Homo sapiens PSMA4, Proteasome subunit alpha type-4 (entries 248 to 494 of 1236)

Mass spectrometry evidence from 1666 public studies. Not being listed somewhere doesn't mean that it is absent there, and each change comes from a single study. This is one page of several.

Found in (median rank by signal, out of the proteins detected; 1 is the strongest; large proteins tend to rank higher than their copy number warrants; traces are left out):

• WI-38 cells | #350 of 2500 (1 study)
• H441 cells | #610 of 7600 (3 studies, 590 to 770)
• nasal epithelium ALI culture (Homo sapiens with Severe acute respiratory syndrome coronavirus 2) | #460 of 4300 (1 study)
• hTERT-BJ-5ta fibroblasts | #340 of 2300 (1 study)
• naive T cells | #520 of 5400 (1 study)
• naive B cells | #400 of 3300 (2 studies, 220 to 580)
• JSQ-3 cells | #400 of 3300 (1 study)
• NCH82 cells | #360 of 2600 (1 study)
• HFFF-TERT fibroblasts (Homo sapiens with Vaccinia virus) | #590 of 6900 (2 studies, 380 to 800)
• LS174T cells | #480 of 4700 (2 studies, 430 to 540)
• Huh7 cells (Homo sapiens with Zika virus) | #300 of 1800 (1 study)
• skin tumor | #420 of 3500 (2 studies, 320 to 520)
• adipose tissue mast cells | #390 of 3000 (1 study)
• dermal lymphatic endothelial cells | #480 of 4600 (1 study)
• THP-1 macrophages (Homo sapiens with Vaccinia virus) | #600 of 7200 (1 study)
• MKL-1 cells (Homo sapiens with Merkel cell polyomavirus) | #440 of 3900 (1 study)
• SNU-387 cells | #570 of 6300 (2 studies, 390 to 740)
• GAMG cells | #600 of 7000 (2 studies, 470 to 720)
• SK-MEL-239 cells | #490 of 4700 (1 study)
• NT2-D1 cells | #500 of 4800 (1 study)
• organotypic epidermis | #590 of 6700 (1 study)
• upper respiratory tract swabs (Homo sapiens with Severe acute respiratory syndrome coronavirus 2) | #250 of 1200 (1 study)
• thymus | #400 of 3100 (1 study)
• nasal epithelium ALI culture | #470 of 4300 (1 study)
• pluripotent stem cells | #540 of 5600 (1 study)
• gastric tumor stroma | #280 of 1500 (1 study)
• Burkitt lymphoma tumor | #500 of 4900 (1 study)
• HEK293T cells | #530 of 5300 (46 studies, middle half 370 to 730)
• intestinal epithelial cell monolayers | #540 of 5500 (1 study)
• SW1463 cells | #670 of 8600 (1 study)
• meningioma | #340 of 2100 (1 study)
• SK-OV-3 cells | #460 of 3900 (5 studies, 360 to 1600)
• tear fluid | #360 of 2400 (7 studies, 200 to 480)
• HPNE cells | #510 of 4900 (1 study)
• HL-60 cells | #490 of 4600 (6 studies, 220 to 1100)
• sweat | #220 of 920 (2 studies)
• osteoblasts | #620 of 7100 (1 study)
• SK-N-BE(2)-C cells | #500 of 4700 (1 study)
• embryonic stem cells | #620 of 7100 (6 studies, 260 to 980)
• CFPAC-1 cells | #340 of 2200 (2 studies, 270 to 420)
• RMG-1 cells | #370 of 2500 (1 study)
• middle temporal gyrus | #420 of 3200 (1 study)
• MOLT-4 cells | #550 of 5600 (2 studies, 450 to 650)
• keratinocytes | #470 of 4100 (6 studies, 430 to 900)
• HSB-2 cells | #430 of 3300 (1 study)
• iPSC-derived podocytes | #430 of 3400 (1 study)
• cytotrophoblast progenitor cells | #400 of 2900 (1 study)
• MAST109 cells | #690 of 8700 (1 study)
• thrombus | #310 of 1800 (2 studies, 260 to 360)
• Huh1 cells | #570 of 5900 (2 studies, 380 to 760)
• BE(2)-C cells | #550 of 5400 (2 studies, 510 to 600)
• lung tumor | #520 of 4700 (5 studies, 250 to 890)
• microglia | #640 of 7200 (1 study)
• P12-ICHIKAWA cells | #430 of 3300 (1 study)
• CaOV3 cells | #530 of 5000 (1 study)
• ovarian tumor | #640 of 7300 (3 studies, 550 to 740)
• skin mast cells | #410 of 2900 (1 study)
• anterior lens capsule | #560 of 5500 (1 study)
• CD4+ T cells | #540 of 5200 (4 studies, 430 to 1200)
• colon organoids | #440 of 3300 (3 studies, 400 to 680)
• 786-O cells | #300 of 1600 (3 studies, 210 to 420)
• MRC-5 cells (Homo sapiens with Simian adenovirus Y25 with Severe acute respiratory syndrome coronavirus 2) | #580 of 5900 (1 study)
• germinal vesicle oocytes | #590 of 6000 (1 study)
• TIG-3 cells | #620 of 6700 (1 study)
• ARPE-19 cells | #620 of 6600 (2 studies, 440 to 800)
• neural stem cell spheroids | #390 of 2600 (1 study)
• myotubes | #380 of 2500 (3 studies, 130 to 1000)
• Ewing sarcoma cells | #660 of 7300 (1 study)
• PEER cells | #450 of 3400 (1 study)
• dermal fibroblasts | #560 of 5300 (10 studies, middle half 460 to 640)
• PNT1A cells | #560 of 5300 (1 study)
• neural progenitor cells | #490 of 4000 (6 studies, 230 to 1100)
• OVCAR-8 cells | #600 of 6000 (3 studies, 360 to 960)
• HPAC cells | #380 of 2400 (3 studies, 250 to 560)
• HPAF-II cells | #480 of 3800 (2 studies, 420 to 540)
• placenta | #310 of 1600 (3 studies, 300 to 510)
• T24 cells | #520 of 4400 (4 studies, 270 to 630)
• Caki-2 cells | #360 of 2100 (2 studies, 300 to 420)
• HFFF2 cells | #640 of 6700 (1 study)
• U2OS cells | #540 of 4800 (20 studies, middle half 370 to 730)
• pancreatic cancer cell lines | #460 of 3500 (1 study)
• thoracic aorta | #650 of 6800 (1 study)
• JeKo-1 cells | #590 of 5500 (1 study)
• A431/CCKBR cells | #470 of 3500 (1 study)
• sensorimotor cortex | #450 of 3200 (1 study)
• HFFF-TERT fibroblasts (Homo sapiens with human cytomegalovirus) | #600 of 5800 (1 study)
• HK-2 cells (Homo sapiens with Severe acute respiratory syndrome coronavirus 2) | #520 of 4300 (1 study)
• nasal secretions | #300 of 1400 (1 study)
• stem cell-derived islets | #540 of 4700 (1 study)
• pancreatic duct-like organoids | #570 of 5200 (2 studies, 420 to 720)
• HepG2 cells | #610 of 5800 (21 studies, middle half 370 to 890)
• THP-1 macrophages | #500 of 4000 (10 studies, middle half 410 to 570)
• H9 embryonic stem cells | #540 of 4600 (1 study)
• C3A cells | #470 of 3400 (1 study)
• Caco-2 cells | #540 of 4500 (7 studies, 350 to 800)
• peripheral blood mononuclear cells | #620 of 5900 (5 studies, 370 to 790)
• MDA-MB-231 cells | #520 of 4100 (40 studies, middle half 360 to 680)
• bone marrow leukemic blasts | #370 of 2200 (1 study)
• liver microtissues | #290 of 1300 (1 study)
• monocytes | #430 of 2900 (4 studies, 260 to 1500)
• adipose-derived stem cells | #450 of 3100 (1 study)
• coronary artery smooth muscle cells | #480 of 3600 (2 studies, 430 to 540)
• Hs 766T cells | #390 of 2400 (2 studies, 390 to 400)
• pericytes (Homo sapiens with Human immunodeficiency virus 1 with Severe acute respiratory syndrome coronavirus 2) | #650 of 6500 (1 study)
• SUIT-2 cells | #390 of 2300 (2 studies, 270 to 500)
• HFF-1 cells | #560 of 4700 (4 studies, 380 to 740)
• Calu-3 cells (Homo sapiens with Severe acute respiratory syndrome coronavirus 2) | #700 of 7400 (4 studies, 360 to 910)
• SCC13 cells | #540 of 4400 (1 study)
• osteosarcoma cells | #690 of 7100 (1 study)
• hepatic stellate cells | #660 of 6400 (1 study)
• CD34+ bone marrow cells | #520 of 4100 (1 study)
• pancreatic tumor | #580 of 5100 (4 studies, 290 to 910)
• cardiac organoids | #590 of 5200 (2 studies, 480 to 700)
• pancreatic ductal adenocarcinoma cells | #310 of 1400 (1 study)
• TT cells | #740 of 8100 (1 study)
• iPSC-derived neurons | #670 of 6800 (6 studies, 320 to 1400)
• THP-1 cells | #550 of 4400 (20 studies, middle half 340 to 660)
• KARPAS-45 cells | #480 of 3400 (1 study)
• blood | #250 of 950 (3 studies, 250 to 260)
• OMM2.5 cells | #480 of 3400 (1 study)
• EGI-1 cells | #630 of 5800 (1 study)
• dermal interstitial fluid | #300 of 1300 (1 study)
• Ewing sarcoma xenograft tumors (Homo sapiens with Mus musculus) | #620 of 5600 (1 study)
• air-liquid interface bronchial epithelial cultures (Homo sapiens with Rhinovirus C) | #360 of 1900 (1 study)
• skin epidermis | #130 of 240 (1 study)
• Calu-3 cells | #710 of 7400 (2 studies, 360 to 1100)
• OCI-AML3 cells | #540 of 4300 (3 studies, 380 to 1000)
• N/TERT keratinocytes | #570 of 4700 (1 study)
• RCC4 cells | #660 of 6300 (1 study)
• MOLT-16 cells | #480 of 3400 (1 study)
• epidermis | #320 of 1400 (4 studies, 240 to 550)
• RPE1 cells | #460 of 3000 (5 studies, 380 to 780)
• low-grade serous ovarian carcinoma cell lines | #620 of 5500 (1 study)
• low-density neutrophils | #480 of 3200 (1 study)
• midbrain organoids | #550 of 4400 (2 studies, 520 to 590)
• colorectal tumor | #530 of 4000 (5 studies, 400 to 590)
• PeTa cells | #510 of 3700 (1 study)
• dermal microvascular endothelial cells | #680 of 6700 (2 studies, 480 to 890)
• LNCaP cells | #590 of 5000 (8 studies, middle half 350 to 700)
• luminal progenitor cells | #640 of 5800 (1 study)
• enteroids | #670 of 6300 (1 study)
• liver sinusoidal endothelial cells | #690 of 6800 (1 study)
• RD cells (Homo sapiens with Enterovirus A71) | #430 of 2600 (1 study)
• LN-229 cells | #450 of 2900 (1 study)
• peripheral blood AML blasts | #620 of 5500 (1 study)
• UM-UC-3 cells | #540 of 4100 (2 studies, 420 to 660)
• H460 cells | #580 of 4800 (2 studies, 360 to 810)
• fibroblasts | #640 of 5700 (6 studies, 240 to 2000)
• hepatic progenitor cells | #490 of 3400 (1 study)
• endometrium | #530 of 4000 (1 study)
• KM12 cells | #630 of 5500 (2 studies, 610 to 650)
• HPDE cells | #430 of 2500 (1 study)
• teratoma | #500 of 3400 (1 study)
• prostate tumor xenograft | #330 of 1500 (1 study)
• granulosa cells | #540 of 4000 (4 studies, 140 to 750)
• OCI-AML2 cells | #620 of 5200 (2 studies, 340 to 900)
• dentate gyrus | #600 of 4900 (1 study)
• pancreatic stellate cells | #450 of 2800 (2 studies, 440 to 460)
• umbilical vein endothelial cells | #550 of 4100 (6 studies, 320 to 950)
• oral squamous cell carcinoma | #580 of 4600 (1 study)
• pancreas | #510 of 3600 (6 studies, 48 to 880)
• meninges | #450 of 2800 (2 studies, 280 to 620)
• THP-1 cells (Homo sapiens with Semliki Forest virus) | #600 of 4900 (1 study)
• bone marrow stromal cells | #460 of 2800 (2 studies, 410 to 500)
• BT-549 cells | #660 of 5900 (4 studies, 190 to 1200)
• Kasumi-1 cells | #580 of 4500 (3 studies, 390 to 940)
• iPS cells | #500 of 3400 (5 studies, 310 to 590)
• H1792 cells | #460 of 2900 (1 study)
• induced hepatocytes | #660 of 5900 (1 study)
• neutrophils | #460 of 2900 (5 studies, 450 to 610)
• ACHN cells | #510 of 3400 (1 study)
• 2102Ep cells | #490 of 3200 (1 study)
• prostate cancer organoids | #730 of 7100 (1 study)
• 1BR3-hTERT cells | #740 of 7400 (1 study)
• OE19 cells | #490 of 3200 (1 study)
• BJ-5ta cells | #700 of 6400 (1 study)
• brainstem | #550 of 4000 (1 study)
• stem cell-derived cardiomyocyte aggregates | #550 of 4000 (1 study)
• vertebral bone marrow | #240 of 760 (1 study)
• iPSC-derived macrophages | #590 of 4500 (4 studies, 540 to 920)
• A549 cells (Homo sapiens with Human adenovirus C serotype 5) | #660 of 5600 (1 study)
• cortical organoids | #610 of 4800 (5 studies, 510 to 1300)
• aortic endothelial cells | #690 of 6100 (2 studies, 390 to 990)
• SD-1 cells | #660 of 5700 (1 study)
• C1R cells | #420 of 2200 (1 study)
• alveoli | #330 of 1400 (1 study)
• SQ20B cells | #500 of 3200 (1 study)
• activated CD4+ T cells | #520 of 3400 (1 study)
• tumor pericytes | #660 of 5600 (1 study)
• CCRF-CEM cells | #540 of 3600 (1 study)
• MRC-5 cells | #530 of 3500 (3 studies, 450 to 580)
• SGBS preadipocytes | #450 of 2600 (1 study)
• lymph node perfusate | #340 of 1500 (1 study)
• SeAx cells | #530 of 3500 (1 study)
• B-ALL cells | #380 of 1800 (1 study)
• KCNR cells | #840 of 8700 (1 study)
• H4 cells | #650 of 5100 (1 study)
• medial ganglionic eminence | #250 of 760 (1 study)
• liver spheroids | #550 of 3600 (2 studies, 370 to 720)
• hCMEC/D3 cells | #670 of 5500 (2 studies, 460 to 880)
• NCI-H1975 cells | #670 of 5500 (2 studies, 580 to 760)
• cardiac fibroblasts | #510 of 3200 (2 studies, 450 to 580)
• MNT-1 cells | #690 of 5800 (2 studies, 430 to 950)
• mesenchymal stem cells | #630 of 4800 (4 studies, 500 to 700)
• cerebellar white matter | #270 of 890 (1 study)
• HBEC3-KT cells | #620 of 4600 (1 study)
• glioblastoma | #540 of 3400 (8 studies, middle half 450 to 700)
• monocytes (Homo sapiens with Zika virus) | #490 of 2800 (1 study)
• HepaRG cells | #430 of 2200 (3 studies, 410 to 560)
• HaCaT cells | #440 of 2300 (10 studies, middle half 260 to 550)
• SW48 cells | #540 of 3400 (1 study)
• Huh7 cells (Homo sapiens with Dengue virus) | #400 of 1800 (1 study)
• valve interstitial cells | #810 of 7600 (1 study)
• MDA-MB-468 cells | #700 of 5600 (5 studies, 350 to 890)
• Capan-2 cells | #460 of 2400 (3 studies, 290 to 540)
• GP2d cells | #740 of 6200 (1 study)
• A-498 cells | #680 of 5300 (2 studies, 600 to 770)
• low-grade serous ovarian cancer cells | #540 of 3400 (1 study)
• MO3.13 cells | #420 of 2000 (3 studies, 290 to 580)
• induced regulatory T cells | #560 of 3500 (1 study)
• SK-N-BE(2) cells (Homo sapiens with Human alphaherpesvirus 3) | #700 of 5600 (1 study)
• HaCaT cells (Homo sapiens with Human alphaherpesvirus 1) | #720 of 5800 (1 study)
• left atrium | #690 of 5300 (1 study)
• RT-112 cells | #480 of 2600 (2 studies, 190 to 760)
• SF188 cells | #500 of 2800 (1 study)
• endothelial colony forming cells | #860 of 8300 (1 study)
• MM.1S cells | #710 of 5600 (8 studies, middle half 530 to 760)
• patient-derived glioblastoma cells | #610 of 4100 (1 study)
• astrocytes (Homo sapiens with Human immunodeficiency virus 1 with Severe acute respiratory syndrome coronavirus 2) | #710 of 5600 (1 study)
• astrocytes (Homo sapiens with Severe acute respiratory syndrome coronavirus 2) | #710 of 5600 (1 study)
• lateral ganglionic eminence | #270 of 770 (1 study)
• LGG275 astrocytoma cells | #700 of 5300 (1 study)
• ECRF24 cells | #550 of 3300 (1 study)
• KGN cells | #610 of 4100 (3 studies, 540 to 770)
• RPTEC/TERT1 cells | #550 of 3300 (2 studies, 440 to 670)
• iPSC-derived cardioids | #650 of 4600 (1 study)
• 22Rv1 cells | #690 of 5100 (9 studies, middle half 500 to 810)
• Huh7 cells | #800 of 6900 (13 studies, middle half 480 to 980)
• giant cell tumor of bone cells | #810 of 7000 (1 study)
• pericytes (Homo sapiens with Severe acute respiratory syndrome coronavirus 2) | #780 of 6500 (1 study)
• CD3+ T cells | #540 of 3100 (1 study)
• infected red blood cells (Plasmodium falciparum with Homo sapiens) | #420 of 1900 (1 study)
• A549 cells (Homo sapiens with Severe acute respiratory syndrome coronavirus 2) | #620 of 4100 (4 studies, 570 to 680)
• NT2 cells | #760 of 6100 (2 studies, 440 to 1100)
• Huh7 xenograft tumor (Homo sapiens with Mus musculus) | #650 of 4400 (1 study)
• Caki-1 cells | #460 of 2200 (3 studies, 270 to 520)
• MCF10A cells | #570 of 3400 (11 studies, middle half 410 to 650)